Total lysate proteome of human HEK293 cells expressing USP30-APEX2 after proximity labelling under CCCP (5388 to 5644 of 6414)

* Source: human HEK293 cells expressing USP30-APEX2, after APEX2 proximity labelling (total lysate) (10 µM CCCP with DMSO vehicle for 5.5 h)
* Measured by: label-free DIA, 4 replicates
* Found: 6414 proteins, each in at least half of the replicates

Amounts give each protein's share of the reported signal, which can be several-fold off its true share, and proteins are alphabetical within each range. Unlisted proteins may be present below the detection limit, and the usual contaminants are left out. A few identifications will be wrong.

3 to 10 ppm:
* Adenylosuccinate synthetase isozyme 1 (ADSS1)
* Arf-GAP with GTPase, ANK repeat and PH domain-containing protein 1 (AGAP1)
* Anaphase-promoting complex subunit 10 (ANAPC10)
* Ankyrin repeat domain-containing protein 13A (ANKRD13A)
* Ankyrin repeat domain-containing protein 16 (ANKRD16)
* Ankyrin repeat domain-containing protein 46 (ANKRD46)
* Brefeldin A-inhibited guanine nucleotide-exchange protein 3 (ARFGEF3)
* Rho guanine nucleotide exchange factor 40 (ARHGEF40)
* Arf-GAP with SH3 domain, ANK repeat and PH domain-containing protein 2 (ASAP2)
* Ankyrin repeat and SOCS box protein 6 (ASB6)
* Asparagine synthetase domain-containing protein 1 (ASNSD1)
* Alpha-tubulin N-acetyltransferase 1 (ATAT1)
* Autophagy-related protein 13 (ATG13)
* Cysteine protease ATG4C (ATG4C)
* Atlastin-1 (ATL1)
* Phospholipid-transporting ATPase IF (ATP11B)
* Calcium-transporting ATPase type 2C member 1 (ATP2C1)
* Beta-1,4-galactosyltransferase 1 (B4GALT1)
* BAG family molecular chaperone regulator 1 (BAG1)
* Ubiquitin carboxyl-terminal hydrolase BAP1 (BAP1)
* BET1 homolog (BET1)
* RecQ-like DNA helicase BLM (BLM)
* Bridge-like lipid transfer protein family member 3A (BLTP3A)
* Breast cancer type 1 susceptibility protein (BRCA1)
* Butyrophilin subfamily 2 member A1 (BTN2A1)
* UPF0711 protein C18orf21 (C18orf21)
* Complement C3 (C3)
* Complement C4-A (C4A/C4B)
* Guanine nucleotide exchange factor C9orf72 (C9orf72)
* Voltage-dependent calcium channel subunit alpha-2/delta-1 (CACNA2D1)
* Splicing factor Cactin (CACTIN)
* Calcium-dependent secretion activator 2 (CADPS2)
* Girdin (CCDC88A)
* Coiled-coil domain-containing protein 90B, mitochondrial (CCDC90B)
* Cyclin-L2 (CCNL2)
* Cyclin-Y-like protein 1 (CCNYL1)
* Centriolar coiled-coil protein of 110 kDa (CCP110)
* Centrosomal protein of 85 kDa (CEP85)
* Mitochondrial intermembrane space import and assembly protein 40 (CHCHD4)
* Rab proteins geranylgeranyltransferase component A 2 (CHML)
* Chondroitin sulfate glucuronyltransferase (CHPF2)
* CLK4-associating serine/arginine rich protein (CLASRP)
* H(+)/Cl(-) exchange transporter 3 (CLCN3)
* Dual specificity protein kinase CLK3 (CLK3)
* Cytochrome c oxidase assembly protein COX16 homolog, mitochondrial (COX16)
* Cleavage and polyadenylation specificity factor subunit 4 (CPSF4)
* Ceramide-1-phosphate transfer protein (CPTP)
* CREB-regulated transcription coactivator 2 (CRTC2)
* CREB-regulated transcription coactivator 3 (CRTC3)
* Very large A-kinase anchor protein (CRYBG3)
* CWF19-like protein 2 (CWF19L2)
* Ubiquitin carboxyl-terminal hydrolase CYLD (CYLD)
* Disks large homolog 4 (DLG4)
* DnaJ homolog subfamily C member 12 (DNAJC12)
* Auxilin (DNAJC6)
* DNA (cytosine-5)-methyltransferase 3A (DNMT3A)
* Dedicator of cytokinesis protein 4 (DOCK4)
* Protein downstream neighbor of Son (DONSON)
* Dipeptidyl peptidase 8 (DPP8)
* Dual specificity tyrosine-phosphorylation-regulated kinase 1A (DYRK1A)
* EH domain-containing protein 3 (EHD3)
* Eukaryotic translation initiation factor 4E-binding protein 2 (EIF4EBP2)
* Very long chain fatty acid elongase 4 (ELOVL4)
* Elongator complex protein 6 (ELP6)
* Echinoderm microtubule-associated protein-like 2 (EML2)
* Receptor tyrosine-protein kinase erbB-2 (ERBB2)
* DNA excision repair protein ERCC-6 (ERCC6)
* Glutamate-rich protein 5 (ERICH5)
* Ena/VASP-like protein (EVL)
* Protein FAM117B (FAM117B)
* Protein FAM221A (FAM221A)
* Phenylalanine--tRNA ligase, mitochondrial (FARS2)
* Fibrillin-2 (FBN2)
* F-box/LRR-repeat protein 19 (FBXL19)
* F-box/WD repeat-containing protein 11 (FBXW11)
* FYVE, RhoGEF and PH domain-containing protein 1 (FGD1)
* Bis(5'-adenosyl)-triphosphatase (FHIT)
* Ribitol 5-phosphate transferase FKRP (FKRP)
* Forkhead box protein O3 (FOXO3)
* Follistatin-related protein 1 (FSTL1)
* N-acetylgalactosamine-6-sulfatase (GALNS)
* 2-amino-3-ketobutyrate coenzyme A ligase, mitochondrial (GCAT)
* Golgi-associated plant pathogenesis-related protein 1 (GLIPR2)
* Golgi phosphoprotein 3-like (GOLPH3L)
* G patch domain-containing protein 1 (GPATCH1)
* G patch domain-containing protein 11 (GPATCH11)
* Integral membrane protein GPR180 (GPR180)
* G-protein coupled receptor-associated sorting protein 2 (GPRASP2)
* Glutathione S-transferase theta-2 (GSTT2/GSTT2B)
* General transcription factor IIH subunit 1 (GTF2H1)
* HAUS augmin-like complex subunit 2 (HAUS2)
* HLA class I histocompatibility antigen, B alpha chain (HLA-B)
* HMG domain-containing protein 4 (HMGXB4)
* Homeobox protein Hox-A10 (HOXA10)
* Little elongation complex subunit 2 (ICE2)
* Gamma-interferon-inducible lysosomal thiol reductase (IFI30)
* Intraflagellar transport protein 22 homolog (IFT22)
* Immunoglobulin superfamily member 8 (IGSF8)
* INO80 complex subunit C (INO80C)
* Inositol polyphosphate-5-phosphatase A (INPP5A)
* Integrator complex subunit 6 (INTS6)
* Ras GTPase-activating-like protein IQGAP3 (IQGAP3)
* Iron-responsive element-binding protein 2 (IREB2)
* Inositol 1,4,5-trisphosphate-gated calcium channel ITPR1 (ITPR1)
* KN motif and ankyrin repeat domain-containing protein 2 (KANK2)
* Histone acetyltransferase KAT2A (KAT2A)
* BTB/POZ domain-containing protein KCTD3 (KCTD3)
* ER lumen protein-retaining receptor 1 (KDELR1)
* Lysine-specific histone demethylase 2 (KDM1B)
* Kelch domain-containing protein 3 (KLHDC3)
* Kelch-like protein 42 (KLHL42)
* Kinase suppressor of Ras 1 (KSR1)
* Volume-regulated anion channel subunit LRRC8A (LRRC8A)
* Volume-regulated anion channel subunit LRRC8C (LRRC8C)
* Leucine-zipper-like transcriptional regulator 1 (LZTR1)
* Melanoma-associated antigen D1 (MAGED1)
* Membrane-associated guanylate kinase, WW and PDZ domain-containing protein 1 (MAGI1)
* Mitogen-activated protein kinase kinase kinase 6 (MAP3K6)
* C-Jun-amino-terminal kinase-interacting protein 3 (MAPK8IP3)
* MAP/microtubule affinity-regulating kinase 3 (MARK3)
* Metallo-beta-lactamase domain-containing protein 1 (MBLAC1)
* Mediator of RNA polymerase II transcription subunit 30 (MED30)
* 12S rRNA N(4)-cytidine methyltransferase METTL15 (METTL15)
* Microfibril-associated glycoprotein 3 (MFAP3)
* Mitofusin-1 (MFN1)
* Meiotic nuclear division protein 1 homolog (MND1)
* Mitochondrial pyruvate carrier 1 (MPC1)
* Transcription termination factor 4, mitochondrial (MTERF4)
* Methylenetetrahydrofolate reductase (NADPH) (MTHFR)
* Phosphatidylinositol-3,5-bisphosphate 3-phosphatase MTMR3 (MTMR3)
* Unconventional myosin-IXa (MYO9A)
* N-acylneuraminate-9-phosphatase (NANP)
* Nuclear receptor coactivator 7 (NCOA7)
* NADH dehydrogenase [ubiquinone] 1 alpha subcomplex subunit 3 (NDUFA3)
* Serine/threonine-protein kinase Nek4 (NEK4)
* Nuclear factor 1 C-type (NFIC)
* NF-kappa-B inhibitor-interacting Ras-like protein 1 (NKIRAS1)
* Nuclear receptor subfamily 2 group C member 2 (NR2C2)
* Neuronal cell adhesion molecule (NRCAM)
* Nucleotide triphosphate diphosphatase NUDT15 (NUDT15)
* Obscurin-like protein 1 (OBSL1)
* Protein odr-4 homolog (ODR4)
* 2-oxoglutarate and iron-dependent oxygenase domain-containing protein 3 (OGFOD3)
* Optineurin (OPTN)
* Oxysterol-binding protein-related protein 10 (OSBPL10)
* tRNA N6-adenosine threonylcarbamoyltransferase, mitochondrial (OSGEPL1)
* 3-oxoacyl-[acyl-carrier-protein] synthase, mitochondrial (OXSM)
* mRNA (2'-O-methyladenosine-N(6)-)-methyltransferase (PCIF1)
* Programmed cell death protein 7 (PDCD7)
* 3',5'-cyclic-AMP phosphodiesterase 4D (PDE4D)
* cGMP-specific 3',5'-cyclic phosphodiesterase (PDE5A)
* Peroxisomal trans-2-enoyl-CoA reductase (PECR)
* Protein PET100 homolog, mitochondrial (PET100)
* Sesquipedalian-1 (PHETA1)
* PH domain leucine-rich repeat-containing protein phosphatase 1 (PHLPP1)
* Phytanoyl-CoA dioxygenase domain-containing protein 1 (PHYHD1)
* Phosphatidylinositol N-acetylglucosaminyltransferase subunit A (PIGA)
* Protein PIMREG (PIMREG)
* 1-phosphatidylinositol 4,5-bisphosphate phosphodiesterase beta-1 (PLCB1)
* 1-phosphatidylinositol 4,5-bisphosphate phosphodiesterase gamma-2 (PLCG2)
* Pleckstrin homology domain-containing family A member 7 (PLEKHA7)
* Proteasome maturation protein (POMP)
* Phostensin (PPP1R18)
* cAMP-dependent protein kinase catalytic subunit beta (PRKACB)
* Protein kinase C zeta type (PRKCZ)
* Endothelial protein C receptor (PROCR)
* Protein PRR14L (PRR14L)
* Focal adhesion kinase 1 (PTK2)
* Phosphatidylglycerophosphatase and protein-tyrosine phosphatase 1 (PTPMT1)
* Securin (PTTG1)
* PWWP domain-containing protein 2A (PWWP2A)
* Uncharacterized protein FLJ45252 (Q6ZSR9)
* Sulfhydryl oxidase 2 (QSOX2)
* Coiled-coil domain-containing protein R3HCC1L (R3HCC1L)
* Ras-related protein Rab-27A (RAB27A)
* Cell cycle checkpoint control protein RAD9A (RAD9A)
* RB1-inducible coiled-coil protein 1 (RB1CC1)
* RanBP-type and C3HC4-type zinc finger-containing protein 1 (RBCK1)
* RELT-like protein 1 (RELL1)
* Rapamycin-insensitive companion of mTOR (RICTOR)
* E3 ubiquitin-protein ligase RNF31 (RNF31)
* E3 ubiquitin-protein ligase RNF5 (RNF5)
* Roundabout homolog 1 (ROBO1)
* Ribosomal protein S6 kinase alpha-4 (RPS6KA4)
* Reticulon-2 (RTN2)
* RUN and FYVE domain-containing protein 2 (RUFY2)
* Protein sidekick-1 (SDK1)
* Sentrin-specific protease 1 (SENP1)
* Sphingosine-1-phosphate phosphatase 1 (SGPP1)
* SH2B adapter protein 1 (SH2B1)
* SH3 domain-binding protein 4 (SH3BP4)
* Serine/threonine-protein kinase SIK3 (SIK3)
* Paired amphipathic helix protein Sin3b (SIN3B)
* Tyrosine-protein phosphatase non-receptor type substrate 1 (SIRPA)
* NAD-dependent protein deacetylase sirtuin-3, mitochondrial (SIRT3)
* NAD-dependent protein deacylase sirtuin-6 (SIRT6)
* Spindle and kinetochore-associated protein 3 (SKA3)
* Solute carrier family 15 member 4 (SLC15A4)
* MFS-type transporter SLC18B1 (SLC18B1)
* Long-chain fatty acid transport protein 3 (SLC27A3)
* Zinc transporter ZIP11 (SLC39A11)
* Sodium-dependent neutral amino acid transporter B(0)AT2 (SLC6A15)
* Sodium- and chloride-dependent creatine transporter 1 (SLC6A8)
* SWI/SNF-related matrix-associated actin-dependent regulator of chromatin subfamily A-like protein 1 (SMARCAL1)
* Nonsense-mediated mRNA decay factor SMG7 (SMG7)
* Synaptosomal-associated protein 47 (SNAP47)
* Sorting nexin-11 (SNX11)
* Transcription factor Sp1 (SP1)
* SPARC (SPARC)
* Mitochondrial inner membrane m-AAA protease component paraplegin (SPG7)
* Calcium-responsive transactivator (SS18L1)
* AMSH-like protease (STAMBPL1)
* Serine/threonine-protein kinase 25 (STK25)
* Serine/threonine-protein kinase 32C (STK32C)
* Stathmin-3 (STMN3)
* Syntaxin-3 (STX3)
* Suppressor of fused homolog (SUFU)
* Transcription factor SPT20 homolog (SUPT20H)
* Synaptojanin-1 (SYNJ1)
* Synaptotagmin-1 (SYT1)
* Transcription initiation factor TFIID subunit 1 (TAF1)
* Transcription elongation factor, mitochondrial (TEFM)
* Dimethyladenosine transferase 2, mitochondrial (TFB2M)
* Transforming growth factor-beta receptor-associated protein 1 (TGFBRAP1)
* Trans-Golgi network integral membrane protein 2 (TGOLN2)
* TLC domain-containing protein 4 (TLCD4)
* Transmembrane 7 superfamily member 3 (TM7SF3)
* Transmembrane protein 164 (TMEM164)
* Novel acetylcholine receptor chaperone (TMEM35A)
* Torsin-1B (TOR1B)
* Torsin-2A (TOR2A)
* TRAF3-interacting protein 1 (TRAF3IP1)
* Trafficking protein particle complex subunit 6A (TRAPPC6A)
* E3 ubiquitin-protein ligase TRIM21 (TRIM21)
* E3 ubiquitin-protein ligase TRIM4 (TRIM4)
* TSC22 domain family protein 1 (TSC22D1)
* Testis-specific Y-encoded-like protein 1 (TSPYL1)
* Tetratricopeptide repeat protein 21B (TTC21B)
* S-adenosyl-L-methionine-dependent tRNA 4-demethylwyosine synthase TYW1 (TYW1)
* E3 ubiquitin-protein ligase E3D (UBE3D)
* Ubiquitin-conjugating enzyme E2 variant 3 (UEVLD)
* UDP-glucose:glycoprotein glucosyltransferase 2 (UGGT2)
* E3 ubiquitin-protein ligase UHRF2 (UHRF2)
* Ubiquitin carboxyl-terminal hydrolase 3 (USP3)
* UV radiation resistance-associated gene protein (UVRAG)
* Guanine nucleotide exchange factor VAV2 (VAV2)
* Intermembrane lipid transfer protein VPS13D (VPS13D)
* Vacuolar protein sorting-associated protein 37B (VPS37B)
* Serine/threonine-protein kinase VRK3 (VRK3)
* Actin-binding protein WASF3 (WASF3)
* GATOR2 complex protein WDR24 (WDR24)
* Serine/threonine-protein kinase WNK2 (WNK2)
* rRNA N(6)-adenosine-methyltransferase ZCCHC4 (ZCCHC4)
* AN1-type zinc finger protein 1 (ZFAND1)
* Zinc finger C3H1 domain-containing protein (ZFC3H1)
* Zinc finger protein with KRAB and SCAN domains 1 (ZKSCAN1)
* Zinc finger protein 589 (ZNF589)